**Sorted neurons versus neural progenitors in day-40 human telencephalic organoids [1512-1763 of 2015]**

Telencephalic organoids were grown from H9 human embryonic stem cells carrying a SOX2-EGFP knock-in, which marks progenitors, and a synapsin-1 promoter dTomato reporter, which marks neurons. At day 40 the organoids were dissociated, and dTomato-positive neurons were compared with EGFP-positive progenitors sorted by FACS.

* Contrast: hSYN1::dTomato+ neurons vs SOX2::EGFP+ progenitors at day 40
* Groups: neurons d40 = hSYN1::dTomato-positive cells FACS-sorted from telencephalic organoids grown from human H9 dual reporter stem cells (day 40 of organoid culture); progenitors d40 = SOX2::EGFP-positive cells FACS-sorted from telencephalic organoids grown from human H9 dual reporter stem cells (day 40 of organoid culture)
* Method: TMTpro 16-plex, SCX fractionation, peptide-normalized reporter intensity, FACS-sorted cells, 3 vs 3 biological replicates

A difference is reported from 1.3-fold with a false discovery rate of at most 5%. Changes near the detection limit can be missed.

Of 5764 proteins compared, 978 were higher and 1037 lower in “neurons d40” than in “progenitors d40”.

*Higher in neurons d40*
gene	protein	fold	consistent_replicates
YTHDF1	YTH domain-containing family protein 1	1.4x	3/3
CBX4	E3 SUMO-protein ligase CBX4	1.4x	3/3
PAM16	Mitochondrial import inner membrane translocase subunit TIM16	1.4x	3/3
GAA	Lysosomal alpha-glucosidase	1.4x	3/3
BRD9	Bromodomain-containing protein 9	1.4x	3/3
CRTC1	CREB-regulated transcription coactivator 1	1.4x	3/3
FMR1	Fragile X messenger ribonucleoprotein 1	1.4x	3/3
HNRNPH2	Heterogeneous nuclear ribonucleoprotein H2	1.4x	3/3
RAB18	Ras-related protein Rab-18	1.4x	3/3
ZNF22	Zinc finger protein 22	1.4x	3/3
VPS72	Vacuolar protein sorting-associated protein 72 homolog	1.4x	3/3
FKBP7	Peptidyl-prolyl cis-trans isomerase FKBP7	1.4x	3/3
MIEN1	Migration and invasion enhancer 1	1.4x	3/3
SMARCC2	SWI/SNF complex subunit SMARCC2	1.4x	3/3
NDUFA11	NADH dehydrogenase [ubiquinone] 1 alpha subcomplex subunit 11	1.4x	3/3
FUT8	Alpha-(1,6)-fucosyltransferase	1.4x	3/3
SLC25A12	Electrogenic aspartate/glutamate antiporter SLC25A12, mitochondrial	1.4x	3/3
CASK	Peripheral plasma membrane protein CASK	1.4x	3/3
ZNF358	Zinc finger protein 358	1.4x	3/3
OSGEPL1	tRNA N6-adenosine threonylcarbamoyltransferase, mitochondrial	1.4x	3/3
TERF2	Telomeric repeat-binding factor 2	1.4x	3/3
HDHD3	Haloacid dehalogenase-like hydrolase domain-containing protein 3	1.4x	3/3
NDUFS6	NADH dehydrogenase [ubiquinone] iron-sulfur protein 6, mitochondrial	1.4x	3/3
CCDC92	Coiled-coil domain-containing protein 92	1.4x	3/3
CSNK2A2	Casein kinase II subunit alpha'	1.4x	3/3
DFFA	DNA fragmentation factor subunit alpha	1.4x	3/3
SLC25A11	Mitochondrial 2-oxoglutarate/malate carrier protein	1.4x	3/3
GPATCH1	G patch domain-containing protein 1	1.4x	3/3
SCARB2	Lysosome membrane protein 2	1.4x	3/3
ZBTB18	Zinc finger and BTB domain-containing protein 18	1.4x	3/3
HNRNPA3	Heterogeneous nuclear ribonucleoprotein A3	1.4x	3/3
HABP4	Intracellular hyaluronan-binding protein 4	1.4x	3/3
VEZT	Vezatin	1.4x	3/3
EHBP1	EH domain-binding protein 1	1.4x	3/3
STRBP	Spermatid perinuclear RNA-binding protein	1.4x	3/3
USP9X	Ubiquitin carboxyl-terminal hydrolase 9X	1.4x	3/3
ABHD10	Palmitoyl-protein thioesterase ABHD10, mitochondrial	1.4x	3/3
PALM	Paralemmin-1	1.4x	3/3
C1orf52	UPF0690 protein C1orf52	1.4x	3/3
ATRX	Transcriptional regulator ATRX	1.4x	3/3
LIG4	DNA ligase 4	1.4x	3/3
NAV1	Neuron navigator 1	1.4x	3/3
MAP7D1	MAP7 domain-containing protein 1	1.4x	3/3
KIF3A	Kinesin-like protein KIF3A	1.4x	3/3
LYSMD1	LysM and putative peptidoglycan-binding domain-containing protein 1	1.4x	3/3
ATP5PO	ATP synthase peripheral stalk subunit OSCP, mitochondrial	1.4x	3/3
ATP2C1	Calcium-transporting ATPase type 2C member 1	1.4x	3/3
SIRT6	NAD-dependent protein deacylase sirtuin-6	1.4x	3/3
GPRIN1	G protein-regulated inducer of neurite outgrowth 1	1.4x	3/3
MDH1	Malate dehydrogenase, cytoplasmic	1.4x	3/3
GRIPAP1	GRIP1-associated protein 1	1.4x	3/3
TXN	Thioredoxin	1.4x	3/3
PRR12	Proline-rich protein 12	1.4x	3/3
NDUFS4	NADH dehydrogenase [ubiquinone] iron-sulfur protein 4, mitochondrial	1.4x	3/3
VTA1	Vacuolar protein sorting-associated protein VTA1 homolog	1.4x	3/3
ZNF316	Zinc finger protein 316	1.4x	3/3
NMNAT1	Nicotinamide/nicotinic acid mononucleotide adenylyltransferase 1	1.4x	3/3
VDAC3	Non-selective voltage-gated ion channel VDAC3	1.4x	3/3
DCTN1	Dynactin subunit 1	1.4x	3/3
GPD1L	Glycerol-3-phosphate dehydrogenase 1-like protein	1.4x	3/3
TRUB1	Pseudouridylate synthase TRUB1	1.4x	3/3
CFDP1	Craniofacial development protein 1	1.4x	3/3
TUSC3	Dolichyl-diphosphooligosaccharide--protein glycosyltransferase subunit TUSC3	1.4x	3/3
LMNB2	Lamin-B2	1.4x	3/3
GPD1	Glycerol-3-phosphate dehydrogenase [NAD(+)], cytoplasmic	1.4x	3/3
TGFBRAP1	Transforming growth factor-beta receptor-associated protein 1	1.4x	3/3
CCT4	T-complex protein 1 subunit delta	1.4x	3/3
GRB2	Growth factor receptor-bound protein 2	1.4x	3/3
GRAMD4	GRAM domain-containing protein 4	1.4x	3/3
PREPL	Prolyl endopeptidase-like	1.4x	3/3
NDUFA2	NADH dehydrogenase [ubiquinone] 1 alpha subcomplex subunit 2	1.4x	3/3
PYGB	Glycogen phosphorylase, brain form	1.4x	3/3
LAMTOR1	Ragulator complex protein LAMTOR1	1.4x	3/3
PSMD7	26S proteasome non-ATPase regulatory subunit 7	1.4x	3/3
BUD31	Protein BUD31 homolog	1.4x	3/3
TARBP2	RISC-loading complex subunit TARBP2	1.4x	3/3
MCRS1	Microspherule protein 1	1.4x	3/3
DDX39B	Spliceosome RNA helicase DDX39B	1.4x	3/3
C18orf32	UPF0729 protein C18orf32	1.4x	3/3
SUGP2	SURP and G-patch domain-containing protein 2	1.4x	3/3
MTCH2	Mitochondrial carrier homolog 2	1.4x	3/3
RBM6	RNA-binding protein 6	1.4x	3/3
LUC7L	Putative RNA-binding protein Luc7-like 1	1.4x	3/3
SAFB	Scaffold attachment factor B1	1.4x	3/3
RALGAPA1	Ral GTPase-activating protein subunit alpha-1	1.4x	3/3
TATDN3	Deoxyribonuclease TATDN3	1.4x	3/3
MBLAC2	Acyl-coenzyme A thioesterase MBLAC2	1.4x	3/3
PSPC1	Paraspeckle component 1	1.4x	3/3
LGALSL	Galectin-related protein	1.4x	3/3
NFU1	NFU1 iron-sulfur cluster scaffold homolog, mitochondrial	1.4x	3/3
RPP25	Ribonuclease P protein subunit p25	1.4x	3/3
CAMK2G	Calcium/calmodulin-dependent protein kinase type II subunit gamma	1.4x	3/3
CDKN2AIP	CDKN2A-interacting protein	1.4x	3/3
DLD	Dihydrolipoyl dehydrogenase, mitochondrial	1.4x	3/3
SEPHS2	Selenide, water dikinase 2	1.4x	3/3
YWHAZ	14-3-3 protein zeta/delta	1.4x	3/3
TKT	Transketolase	1.4x	3/3
NAPG	Gamma-soluble NSF attachment protein	1.4x	3/3
DMAP1	DNA methyltransferase 1-associated protein 1	1.4x	3/3
NUCB2	Nucleobindin-2	1.4x	3/3
RCOR3	REST corepressor 3	1.4x	3/3
ARID1B	AT-rich interactive domain-containing protein 1B	1.4x	3/3
GFUS	GDP-L-fucose synthase	1.4x	3/3
C1QBP	Complement component 1 Q subcomponent-binding protein, mitochondrial	1.4x	3/3
RBM33	RNA-binding protein 33	1.4x	3/3
POMK	Protein O-mannose kinase	1.4x	3/3
HNRNPA0	Heterogeneous nuclear ribonucleoprotein A0	1.4x	3/3
CDC42BPB	Serine/threonine-protein kinase MRCK beta	1.4x	3/3
UBE2V2	Ubiquitin-conjugating enzyme E2 variant 2	1.4x	3/3
CYHR1	Cysteine and histidine-rich protein 1	1.4x	3/3
ACTR10	Actin-related protein 10	1.4x	3/3
INPP4A	Inositol polyphosphate-4-phosphatase type I A	1.4x	3/3
NEU1	Sialidase-1	1.4x	3/3
NSD3	Histone-lysine N-methyltransferase NSD3	1.4x	3/3
YIPF6	Protein YIPF6	1.4x	3/3
FN3K	Fructosamine-3-kinase	1.4x	3/3
CCT5	T-complex protein 1 subunit epsilon	1.4x	3/3
GPM6A	Neuronal membrane glycoprotein M6-a	1.4x	3/3
CYFIP2	Cytoplasmic FMR1-interacting protein 2	1.4x	3/3
HMGB1	High mobility group protein B1	1.4x	3/3
NDUFA12	NADH dehydrogenase [ubiquinone] 1 alpha subcomplex subunit 12	1.4x	3/3
GSK3A	Glycogen synthase kinase-3 alpha	1.4x	3/3
BCL2L1	Bcl-2-like protein 1	1.4x	3/3
MAD1L1	Mitotic spindle assembly checkpoint protein MAD1	1.4x	3/3
C5orf22	UPF0489 protein C5orf22	1.4x	3/3
ZC3H7B	Zinc finger CCCH domain-containing protein 7B	1.4x	3/3

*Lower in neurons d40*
symbol	name	fold	consistent_replicates
STOML2	Stomatin-like protein 2, mitochondrial	1.5x	3/3
ROCK1	Rho-associated protein kinase 1	1.5x	3/3
RSL1D1	Ribosomal L1 domain-containing protein 1	1.5x	3/3
EXOSC7	Exosome complex component RRP42	1.5x	3/3
SETX	Probable helicase senataxin	1.5x	3/3
NOL11	Nucleolar protein 11	1.5x	3/3
NUP37	Nucleoporin Nup37	1.5x	3/3
CHD1L	Chromodomain-helicase-DNA-binding protein 1-like	1.5x	3/3
IGFBP2	Insulin-like growth factor-binding protein 2	1.5x	3/3
MYBBP1A	Myb-binding protein 1A	1.5x	3/3
TIMM8A	Mitochondrial import inner membrane translocase subunit Tim8 A	1.5x	3/3
ECI1	Enoyl-CoA delta isomerase 1, mitochondrial	1.5x	3/3
PLOD1	Procollagen-lysine,2-oxoglutarate 5-dioxygenase 1	1.5x	3/3
RPL7L1	Ribosomal protein uL30-like	1.5x	3/3
FXN	Frataxin, mitochondrial	1.5x	3/3
TMOD3	Tropomodulin-3	1.5x	3/3
KRR1	KRR1 small subunit processome component homolog	1.5x	3/3
IFT74	Intraflagellar transport protein 74 homolog	1.5x	3/3
XPC	DNA repair protein complementing XP-C cells	1.5x	3/3
MLEC	Malectin	1.5x	3/3
FUBP3	Far upstream element-binding protein 3	1.5x	3/3
NSMCE2	E3 SUMO-protein ligase NSE2	1.5x	3/3
FOXG1	Forkhead box protein G1	1.5x	3/3
RCL1	RNA 3'-terminal phosphate cyclase-like protein	1.5x	3/3
CRBN	Protein cereblon	1.5x	3/3
TMT1A	Thiol S-methyltransferase TMT1A	1.5x	3/3
CTDSPL2	CTD small phosphatase-like protein 2	1.5x	3/3
NCAPG2	Condensin-2 complex subunit G2	1.5x	3/3
RBM28	RNA-binding protein 28	1.5x	3/3
PIR	Pirin	1.5x	3/3
ABT1	Activator of basal transcription 1	1.5x	3/3
PYCR1	Pyrroline-5-carboxylate reductase 1, mitochondrial	1.5x	3/3
SYNJ2BP	Synaptojanin-2-binding protein	1.5x	3/3
MTHFD1L	Monofunctional C1-tetrahydrofolate synthase, mitochondrial	1.5x	3/3
NUDT16	U8 snoRNA-decapping enzyme	1.5x	3/3
METTL26	Methyltransferase-like 26	1.5x	3/3
HMCES	Abasic site processing protein HMCES	1.5x	3/3
QTRT1	Queuine tRNA-ribosyltransferase catalytic subunit 1	1.5x	3/3
PCYT2	Ethanolamine-phosphate cytidylyltransferase	1.5x	3/3
RRP1	Ribosomal RNA processing protein 1 homolog A	1.5x	3/3
BDH1	D-beta-hydroxybutyrate dehydrogenase, mitochondrial	1.5x	3/3
RUFY1	RUN and FYVE domain-containing protein 1	1.5x	3/3
OXA1L	Mitochondrial inner membrane protein OXA1L	1.5x	3/3
PRKAG1	5'-AMP-activated protein kinase subunit gamma-1	1.4x	3/3
CYP20A1	Cytochrome P450 20A1	1.4x	3/3
RBBP9	Serine hydrolase RBBP9	1.4x	3/3
GEMIN4	Gem-associated protein 4	1.4x	3/3
GATM	Glycine amidinotransferase, mitochondrial	1.4x	3/3
ELP1	Elongator complex protein 1	1.4x	3/3
COL18A1	Collagen alpha-1(XVIII) chain	1.4x	3/3
ANAPC2	Anaphase-promoting complex subunit 2	1.4x	3/3
SYNE2	Nesprin-2	1.4x	3/3
GRHPR	Glyoxylate reductase/hydroxypyruvate reductase	1.4x	3/3
ECHDC1	Ethylmalonyl-CoA decarboxylase	1.4x	3/3
VAV2	Guanine nucleotide exchange factor VAV2	1.4x	3/3
QSER1	Glutamine and serine-rich protein 1	1.4x	3/3
CC2D1A	Coiled-coil and C2 domain-containing protein 1A	1.4x	3/3
DDX18	ATP-dependent RNA helicase DDX18	1.4x	3/3
WDR48	WD repeat-containing protein 48	1.4x	3/3
EXOSC9	Exosome complex component RRP45	1.4x	3/3
BAZ2A	Bromodomain adjacent to zinc finger domain protein 2A	1.4x	3/3
NTMT1	N-terminal Xaa-Pro-Lys N-methyltransferase 1	1.4x	3/3
VPS4B	Vacuolar protein sorting-associated protein 4B	1.4x	3/3
CDC23	Cell division cycle protein 23 homolog	1.4x	3/3
MSN	Moesin	1.4x	3/3
CAPG	Macrophage-capping protein	1.4x	3/3
MAPKAPK2	MAP kinase-activated protein kinase 2	1.4x	3/3
HIBCH	3-hydroxyisobutyryl-CoA hydrolase, mitochondrial	1.4x	3/3
TRAF3IP1	TRAF3-interacting protein 1	1.4x	3/3
CD63	CD63 antigen	1.4x	3/3
OVCA2	Esterase OVCA2	1.4x	3/3
MTMR14	Phosphatidylinositol-3,5-bisphosphate 3-phosphatase MTMR14	1.4x	3/3
UAP1	UDP-N-acetylhexosamine pyrophosphorylase	1.4x	3/3
IVNS1ABP	Influenza virus NS1A-binding protein	1.4x	3/3
MGMT	Methylated-DNA--protein-cysteine methyltransferase	1.4x	3/3
ZEB1	Zinc finger E-box-binding homeobox 1	1.4x	3/3
RRP15	RRP15-like protein	1.4x	3/3
ARPIN	Arpin	1.4x	3/3
FADS2	Acyl-CoA 6-desaturase	1.4x	3/3
CAT	Catalase	1.4x	3/3
IPO5	Importin-5	1.4x	3/3
SMARCC1	SWI/SNF complex subunit SMARCC1	1.4x	3/3
FAH	Fumarylacetoacetase	1.4x	3/3
SPATS2L	SPATS2-like protein	1.4x	3/3
LIMD2	LIM domain-containing protein 2	1.4x	3/3
GNL3	Guanine nucleotide-binding protein-like 3	1.4x	3/3
NSRP1	Nuclear speckle splicing regulatory protein 1	1.4x	3/3
HMGA2	High mobility group protein HMGI-C	1.4x	3/3
BRIX1	Ribosome biogenesis protein BRX1 homolog	1.4x	3/3
GATAD2A	Transcriptional repressor p66-alpha	1.4x	3/3
CPNE3	Copine-3	1.4x	3/3
TNKS1BP1	182 kDa tankyrase-1-binding protein	1.4x	3/3
NAA16	N-alpha-acetyltransferase 16, NatA auxiliary subunit	1.4x	3/3
PGRMC2	Membrane-associated progesterone receptor component 2	1.4x	3/3
MBD3	Methyl-CpG-binding domain protein 3	1.4x	3/3
ESF1	ESF1 homolog	1.4x	3/3
GYG1	Glycogenin-1	1.4x	3/3
TPD52L2	Tumor protein D54	1.4x	3/3
WRAP53	Telomerase Cajal body protein 1	1.4x	3/3
NELFCD	Negative elongation factor C/D	1.4x	3/3
TPMT	Thiopurine S-methyltransferase	1.4x	3/3
IPO7	Importin-7	1.4x	3/3
CETN2	Centrin-2	1.4x	3/3
SRI	Sorcin	1.4x	3/3
ZNF516	Zinc finger protein 516	1.4x	3/3
DDOST	Dolichyl-diphosphooligosaccharide--protein glycosyltransferase 48 kDa subunit	1.4x	3/3
GALM	Galactose mutarotase	1.4x	3/3
SWAP70	Switch-associated protein 70	1.4x	3/3
TMEM263	Transmembrane protein 263	1.4x	3/3
PEX19	Peroxisomal biogenesis factor 19	1.4x	3/3
TRMT112	Multifunctional methyltransferase subunit TRM112-like protein	1.4x	3/3
FEN1	Flap endonuclease 1	1.4x	3/3
PIGU	GPI-anchor transamidase component PIGU	1.4x	3/3
ATL3	Atlastin-3	1.4x	3/3
LRRFIP1	Leucine-rich repeat flightless-interacting protein 1	1.4x	3/3
CUX1	Homeobox protein cut-like 1	1.4x	3/3
CDK4	Cyclin-dependent kinase 4	1.4x	3/3
BCKDHB	2-oxoisovalerate dehydrogenase subunit beta, mitochondrial	1.4x	3/3
NUDCD1	NudC domain-containing protein 1	1.4x	3/3
HIRIP3	HIRA-interacting protein 3	1.4x	3/3
TSR1	Pre-rRNA-processing protein TSR1 homolog	1.4x	3/3
GCLC	Glutamate--cysteine ligase catalytic subunit	1.4x	3/3
RAB8B	Ras-related protein Rab-8B	1.4x	3/3
GNPDA1	Glucosamine-6-phosphate deaminase 1	1.4x	3/3
HSD17B4	Peroxisomal multifunctional enzyme type 2	1.4x	3/3
JPT2	Jupiter microtubule associated homolog 2	1.4x	3/3